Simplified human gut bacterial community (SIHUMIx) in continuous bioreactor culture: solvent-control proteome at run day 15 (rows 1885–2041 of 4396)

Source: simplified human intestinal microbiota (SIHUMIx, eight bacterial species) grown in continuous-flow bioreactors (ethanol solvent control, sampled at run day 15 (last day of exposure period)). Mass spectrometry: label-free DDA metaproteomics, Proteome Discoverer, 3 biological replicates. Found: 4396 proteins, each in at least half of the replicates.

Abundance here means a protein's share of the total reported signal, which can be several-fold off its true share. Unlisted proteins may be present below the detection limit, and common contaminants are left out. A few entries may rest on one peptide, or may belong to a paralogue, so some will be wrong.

30S ribosomal protein S10 OS (A0A6P1Z3Z3): 42 ppm; N-acetyltransferase domain-containing protein OS (BT_1493) [Q8A7N1] from Bacteroides thetaiotaomicron: 42 ppm; Multifunctional fusion protein OS (msrA) [Q8A4U8] from Bacteroides thetaiotaomicron: 42 ppm; Hydrolase, putative OS (BT_2056) [Q8A630] from Bacteroides thetaiotaomicron: 42 ppm; Glycoside hydrolase family 92 OS (BT_3962) [Q8A0Q9] from Bacteroides thetaiotaomicron: 42 ppm; CDP-abequose synthase OS (BT_1348) [Q8A826] from Bacteroides thetaiotaomicron: 42 ppm; Heparin-sulfate lyase (hepC) [Q89YR9] from Bacteroides thetaiotaomicron: 42 ppm; SRPBCC family protein (BT_3732) [Q8A1D4] from Bacteroides thetaiotaomicron: 42 ppm; 4Fe-4S dicluster domain-containing protein OS (A0A6P1Z8I0): 42 ppm; Uncharacterized protein (CLP_1254) [C4IK72] from Clostridium butyricum: 42 ppm; Molecular chaperone Hsp90 OS (CLORAM_02088) [B0N667] from Thomasclavelia ramosa: 42 ppm; Inosine-5'-monophosphate dehydrogenase OS (guaB) [B0MGB3] from Anaerostipes caccae: 42 ppm; 3-hydroxybutyryl-CoA dehydrogenase OS (hbd) [C4IEM5] from Clostridium butyricum: 42 ppm; Alpha-glucosidase OS (A0A6P1Z6W6): 42 ppm; Phage tail sheath protein OS (A0A6P1Z0W1): 42 ppm; Choloylglycine hydrolase OS (BT_1259) [Q8A8A8] from Bacteroides thetaiotaomicron: 42 ppm; Phosphate-selective porin O and P (BT_2758) [Q8A445] from Bacteroides thetaiotaomicron: 42 ppm; NAD(P)-dependent alcohol dehydrogenase OS (A0A6P1Z9I6): 42 ppm; DUF2520 domain-containing protein (BT_1678) [Q8A747] from Bacteroides thetaiotaomicron: 42 ppm.
Glycoside hydrolase family 1 protein OS (CLORAM_01902) [B0N5I8] from Thomasclavelia ramosa: 42 ppm; Triosephosphate isomerase OS (tpiA) [C4IDZ2] from Clostridium butyricum: 42 ppm; Putative patatin-like phospholipase OS (BT_0896) [Q8A9B9] from Bacteroides thetaiotaomicron: 42 ppm; DUF5106 domain-containing protein (BT_1485) [Q8A7N9] from Bacteroides thetaiotaomicron: 42 ppm; Aldehyde-alcohol dehydrogenase OS (CLP_4389) [C4IN13] from Clostridium butyricum: 41 ppm; Co-chaperonin GroES (groES) [P0A6F9] from Escherichia coli: 41 ppm; V-type sodium ATPase, C subunit OS (ntpC) [C4IKN8] from Clostridium butyricum: 41 ppm; Uracil phosphoribosyltransferase OS (A0A6P1Z6E6): 41 ppm; NIF system FeS cluster assembly NifU N-terminal domain-containing protein (CLORAM_01905) [B0N5J1] from Thomasclavelia ramosa: 41 ppm; Dihydrofolate reductase OS (BT_2048) [Q8A638] from Bacteroides thetaiotaomicron: 41 ppm; PucR family transcriptional regulator OS (A0A6P1YZB6): 41 ppm; Bacterial surface antigen (D15) OS (BT_1814) [Q8A6R2] from Bacteroides thetaiotaomicron: 41 ppm; Ribosome maturation factor RimP (rimP) [Q8A2A3] from Bacteroides thetaiotaomicron: 41 ppm; Acetolactate synthase OS (BT_2076) [Q8A610] from Bacteroides thetaiotaomicron: 41 ppm; Protein translocase subunit SecA OS (A0A6P1YYD3): 41 ppm; Glycoside transferase family 2 OS (BT_4564) [Q89Z13] from Bacteroides thetaiotaomicron: 41 ppm; Lipocalin-like domain-containing protein (BT_4202) [Q8A019] from Bacteroides thetaiotaomicron: 41 ppm; Universal stress protein UP12 (uspG) [P39177] from Escherichia coli: 41 ppm; Polyphosphate kinase OS (ppk) [Q8A667] from Bacteroides thetaiotaomicron: 41 ppm.
DUF3467 domain-containing protein (BT_2732) [Q8A471] from Bacteroides thetaiotaomicron: 41 ppm; SusD homolog OS (BT_2201) [Q8A5N7] from Bacteroides thetaiotaomicron: 41 ppm; 30S ribosomal protein S3 OS (rpsC) [B0MGU3] from Anaerostipes caccae: 41 ppm; Putative dehydrogenase OS (BT_3581) [Q8A1S8] from Bacteroides thetaiotaomicron: 41 ppm; 30S ribosomal protein S16 OS (rpsP) [B0MJ60] from Anaerostipes caccae: 41 ppm; PTS system, Lactose/Cellobiose specific IIB subunit OS (ANACAC_02150) [B0MFQ1] from Anaerostipes caccae: 41 ppm; Pyruvate kinase OS (A0A6P1Z5Z8): 40 ppm; Fucose isomerase OS (A0A6P1Z3U2): 40 ppm; Thioredoxin C-2 OS (BT_0219) [Q8AB91] from Bacteroides thetaiotaomicron: 40 ppm; Poly(Hydroxyalcanoate) granule associated protein (Phasin) (ANACAC_01773) [B0MDY0] from Anaerostipes caccae: 40 ppm; Pyridoxal phosphate homeostasis protein OS (BT_1332) [Q8A842] from Bacteroides thetaiotaomicron: 40 ppm; 3-phosphoshikimate 1-carboxyvinyltransferase OS (aroA) [Q8A5Q2] from Bacteroides thetaiotaomicron: 40 ppm; DNA-binding protein H-NS (hns) [P0ACF8] from Escherichia coli: 40 ppm; Transglutaminase domain-containing protein (BT_1481) [Q8A7P3] from Bacteroides thetaiotaomicron: 40 ppm; Histidinol-phosphatase OS (BT_1478) [Q8A7P6] from Bacteroides thetaiotaomicron: 40 ppm; ATP-binding protein OS (BT_4318) [Q89ZQ8] from Bacteroides thetaiotaomicron: 40 ppm; Dipeptidyl-peptidase VI OS (BT_1314) [Q8A860] from Bacteroides thetaiotaomicron: 40 ppm; 2-hydroxyhepta-2,4-diene-1,7-dioate isomerase OS (BT_3883) [Q8A0Y8] from Bacteroides thetaiotaomicron: 40 ppm; Thioesterase superfamily protein OS (BT_3942) [Q8A0S9] from Bacteroides thetaiotaomicron: 40 ppm.
Elongation factor Tu (tuf) [Q8G5B7] from Bifidobacterium longum: 39 ppm; Putative ATPase OS (BT_3083) [Q8A372] from Bacteroides thetaiotaomicron: 39 ppm; Two-component system sensor histidine kinase/response regulator, hybrid (One component system) OS (BT_1183) [Q8A8I4] from Bacteroides thetaiotaomicron: 39 ppm; KamA family protein (BT_4474) [Q89ZA3] from Bacteroides thetaiotaomicron: 39 ppm; Lipoprotein (BT_0641) [Q8AA24] from Bacteroides thetaiotaomicron: 39 ppm; 30S ribosomal protein S8 OS (rpsH) [B0MGV1] from Anaerostipes caccae: 39 ppm; NADH-dependent butanol dehydrogenase OS (CLP_4395) [C4IN19] from Clostridium butyricum: 39 ppm; DUF1863 domain-containing protein OS (A0A6P1Z1P0): 39 ppm; Aspartate--tRNA ligase (aspS) [P21889] from Escherichia coli: 39 ppm; Phosphoglucosamine mutase OS (A0A6P1Z3V3): 39 ppm; ABC transporter substrate-binding protein OS (A0A6P1YWA2): 39 ppm; ABC transporter, substrate-binding protein, family 3 OS (ANACAC_00234) [B0M9L5] from Anaerostipes caccae: 39 ppm; Calcium-binding protein P (BT_4563) [Q89Z14] from Bacteroides thetaiotaomicron: 39 ppm; SAM dependent methyltransferase-like protein OS (BT_3209) [Q8A2U6] from Bacteroides thetaiotaomicron: 39 ppm; Putative regulatory protein OS (BT_3091) [Q8A364] from Bacteroides thetaiotaomicron: 39 ppm; Alpha-amylase OS (CLP_1735) [C4IFN1] from Clostridium butyricum: 39 ppm; Putative membrane fusion protein OS (BT_2251) [Q8A5I8] from Bacteroides thetaiotaomicron: 39 ppm; Dihydrolipoyl dehydrogenase (lpdA) [P0A9P0] from Escherichia coli: 39 ppm; Putative outer membrane efflux protein OS (BT_2040) [Q8A646] from Bacteroides thetaiotaomicron: 39 ppm.
Methenyltetrahydrofolate cyclohydrolase OS (BT_2691) [Q8A4B2] from Bacteroides thetaiotaomicron: 39 ppm; SusD/RagB family nutrient-binding outer membrane lipoprotein (BT_0319) [Q8AAZ3] from Bacteroides thetaiotaomicron: 39 ppm; Uncharacterized protein OS (A0A6P1Z4V4): 39 ppm; 5'-nucleotidase SurE (surE) [Q8A0L8] from Bacteroides thetaiotaomicron: 39 ppm; AAA_14 domain-containing protein OS (BT_2405) [Q8A539] from Bacteroides thetaiotaomicron: 39 ppm; Putative ATP-binding protein involved in cell division OS (BT_1376) [Q8A7Z8] from Bacteroides thetaiotaomicron: 39 ppm; ATP-binding cassette domain-containing protein OS (A0A6P1Z9R2): 39 ppm; Ribosomal large subunit pseudouridine synthase D OS (BT_3772) [Q8A194] from Bacteroides thetaiotaomicron: 39 ppm; Putative pectate lyase OS (BT_1023) [Q8A8Z4] from Bacteroides thetaiotaomicron: 39 ppm; SusC homolog OS (BT_3854) [Q8A117] from Bacteroides thetaiotaomicron: 38 ppm; Putative zinc ABC transporter, zinc-binding protein OS (BT_3249) [Q8A2Q6] from Bacteroides thetaiotaomicron: 38 ppm; SusD homolog OS (BT_0318) [Q8AAZ4] from Bacteroides thetaiotaomicron: 38 ppm; Putative carbamoyl-phosphate-synthetase OS (BT_3374) [Q8A2D1] from Bacteroides thetaiotaomicron: 38 ppm; Na+/H+ anti-porter OS (BT_3638) [Q8A1M3] from Bacteroides thetaiotaomicron: 38 ppm; Purine nucleoside phosphorylase DeoD-type (deoD) [P0ABP8] from Escherichia coli: 38 ppm; MurNAc-LAA domain-containing protein OS (A0A6P1Z8D8): 38 ppm; Formate--tetrahydrofolate ligase (fhs) [Q8A9S8] from Bacteroides thetaiotaomicron: 38 ppm; Transcription-repair-coupling factor OS (mfd) [Q8AB59] from Bacteroides thetaiotaomicron: 38 ppm; 50S ribosomal protein L4 OS (rplD) [B0N482] from Thomasclavelia ramosa: 38 ppm.
Putative oxidoreductase OS (BT_0322) [Q8AAZ0] from Bacteroides thetaiotaomicron: 38 ppm; Ribosome-associated inhibitor A (raiA) [P0AD49] from Escherichia coli: 38 ppm; SusD homolog OS (BT_4038) [Q8A0I3] from Bacteroides thetaiotaomicron: 38 ppm; Elongation factor G OS (fusA) [B0N983] from Thomasclavelia ramosa: 38 ppm; 50S ribosomal protein L17 OS (rplQ) [B0N4A8] from Thomasclavelia ramosa: 38 ppm; Alpha-1,2-mannosidase OS (BT_2199) [Q8A5N9] from Bacteroides thetaiotaomicron: 38 ppm; Putative chitobiase OS (BT_3014) [Q8A3E0] from Bacteroides thetaiotaomicron: 38 ppm; Triosephosphate isomerase (tpiA) [P0A858] from Escherichia coli: 37 ppm; Putative ABC transport system, lipoprotein OS (BT_0561) [Q8AAA4] from Bacteroides thetaiotaomicron: 37 ppm; Glucose-1-phosphate adenylyltransferase OS (glgC) [C4IMA9] from Clostridium butyricum: 37 ppm; SusC homolog OS (BT_3494) [Q8A214] from Bacteroides thetaiotaomicron: 37 ppm; Small ribosomal subunit protein bS16 (rpsP) [P0A7T3] from Escherichia coli: 37 ppm; Alpha-1,4 glucan phosphorylase OS (A0A6P1Z4C6): 37 ppm; Probable sugar binding protein of ABC transporter for pentoses OS (BL1694) [Q8G3R1] from Bifidobacterium longum: 37 ppm; Glycosyltransferase WbsX (BT_2906) [Q8A3P8] from Bacteroides thetaiotaomicron: 37 ppm; Probable endonuclease 4 (nfo) [Q89YT0] from Bacteroides thetaiotaomicron: 37 ppm; Acriflavine resistance protein A OS (BT_0304) [Q8AB08] from Bacteroides thetaiotaomicron: 37 ppm; Putative endonuclease OS (BT_3558) [Q8A1V0] from Bacteroides thetaiotaomicron: 37 ppm; Rhodanese-like protein OS (BT_3716) [Q8A1F0] from Bacteroides thetaiotaomicron: 37 ppm.
Putative ABC transporter ATP-binding protein OS (BT_4052) [Q8A0G9] from Bacteroides thetaiotaomicron: 37 ppm; Two-component system sensor histidine kinase/response regulator, hybrid (One component system) OS (BT_0981) [Q8A936] from Bacteroides thetaiotaomicron: 37 ppm; Putative galactose oxidase OS (BT_4040) [Q8A0I1] from Bacteroides thetaiotaomicron: 37 ppm; Hemolysin-related protein, containing CBS domain OS (BT_1496) [Q8A7M8] from Bacteroides thetaiotaomicron: 37 ppm; Uridine phosphorylase (udp) [P12758] from Escherichia coli: 37 ppm; Uncharacterized protein (BT_0848) [Q8A9G7] from Bacteroides thetaiotaomicron: 37 ppm; TonB (BT_0813) [Q8A9K2] from Bacteroides thetaiotaomicron: 37 ppm; 50S ribosomal protein L10 OS (rplJ) [B0N972] from Thomasclavelia ramosa: 37 ppm; Thiol:disulfide interchange protein OS (BT_0239) [Q8AB72] from Bacteroides thetaiotaomicron: 37 ppm; ATP-dependent RNA helicase DeaD (deaD) [P0A9P6] from Escherichia coli: 37 ppm; PTS system sorbose subfamily IIB component OS (ANACAC_02670) [B0MGF9] from Anaerostipes caccae: 37 ppm; Arginine repressor (argR) [Q8A1A4] from Bacteroides thetaiotaomicron: 37 ppm; Major outer membrane protein OmpA OS (BT_0066) [Q8ABP4] from Bacteroides thetaiotaomicron: 37 ppm; Chaperone protein DnaK OS (dnaK) [B0ME07] from Anaerostipes caccae: 37 ppm; 30S ribosomal protein S12 OS (A0A6P1Z3P4): 36 ppm; Small ribosomal subunit protein uS17 (rpsQ) [P0AG63] from Escherichia coli: 36 ppm; DUF3078 domain-containing protein (BT_1328) [Q8A846] from Bacteroides thetaiotaomicron: 36 ppm; Oxaloacetate decarboxylase gamma chain OS (A0A6P1YXT8): 36 ppm; Beta-glucosidase OS (A0A6P1Z2X9): 36 ppm.
Conserved protein with a conserved patatin-like phospholipase domain OS (BT_0774) [Q8A9P1] from Bacteroides thetaiotaomicron: 36 ppm; Cell filamentation protein Fic (BT_4539) [Q89Z38] from Bacteroides thetaiotaomicron: 36 ppm; Desulfoferrodoxin OS (ANACAC_00994) [B0MBH3] from Anaerostipes caccae: 36 ppm; NAD(P)H dehydrogenase (quinone) (wrbA) [P0A8G6] from Escherichia coli: 36 ppm; Biotin/lipoyl-binding carrier protein OS (A0A6P1YZD5): 36 ppm; 50S ribosomal protein L20 OS (A0A6P1Z637): 36 ppm; Non-reducing end beta-L-arabinofuranosidase (BT_3531) [Q8A1X7] from Bacteroides thetaiotaomicron: 36 ppm; Putative peptidase OS (BT_3996) [Q8A0M5] from Bacteroides thetaiotaomicron: 36 ppm; Heparinase II/III-like C-terminal domain-containing protein (BT_4410) [Q89ZG7] from Bacteroides thetaiotaomicron: 36 ppm; Translation initiation factor IF-1 OS (A0A6P1Z2Q1): 36 ppm; Putative N-acetylmuramoyl-L-alanine amidase amiA OS (BT_2141) [Q8A5U7] from Bacteroides thetaiotaomicron: 36 ppm; UDP-glucose 6-dehydrogenase OS (CLP_3185) [C4ICV9] from Clostridium butyricum: 36 ppm; Thioesterase superfamily like protein OS (BT_0199) [Q8ABB1] from Bacteroides thetaiotaomicron: 36 ppm; 4Fe-4S ferredoxin OS (A0A6P1Z366): 36 ppm; Phosphoenolpyruvate-protein phosphotransferase (ptsI) [P08839] from Escherichia coli: 36 ppm; V-type ATP synthase subunit I OS (A0A6P1Z055): 35 ppm; ABC transporter, ATP-binding protein OS (CLORAM_02676) [B0N7U3] from Thomasclavelia ramosa: 35 ppm; Toll-Interleukin receptor OS (BT_3401) [Q8A2A4] from Bacteroides thetaiotaomicron: 35 ppm; Glucosamine-6-phosphate deaminase OS (A0A6P1YXS5): 35 ppm.
Lactaldehyde reductase OS (fucO) [B0N0K8] from Thomasclavelia ramosa: 35 ppm; SusD homolog OS (BT_3345) [Q8A2G0] from Bacteroides thetaiotaomicron: 35 ppm; Collagenase OS (BT_3072) [Q8A383] from Bacteroides thetaiotaomicron: 35 ppm; Putative integral membrane protein OS (BT_3288) [Q8A2L7] from Bacteroides thetaiotaomicron: 35 ppm; Putative oligopeptide ABC transporter, permease protein OS (CLP_0830) [C4ICF3] from Clostridium butyricum: 35 ppm.